Title: Repressor of RNA polymerase III transcription MAF1 (PF3D7_0416500), Plasmodium falciparum

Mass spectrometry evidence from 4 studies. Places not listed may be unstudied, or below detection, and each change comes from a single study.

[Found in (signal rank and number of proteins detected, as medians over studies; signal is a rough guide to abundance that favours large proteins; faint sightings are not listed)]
cultured cells  rank 650 of 4100 (1 study)
stage V gametocytes  rank 1300 of 2300 (1 study)
cultured cells (Plasmodium falciparum with Homo sapiens)  rank 1500 of 2500 (1 study)
gametocytes  rank 2700 of 4700 (1 study)
asexual blood stage (Plasmodium falciparum with Homo sapiens)  rank 3400 of 5900 (1 study)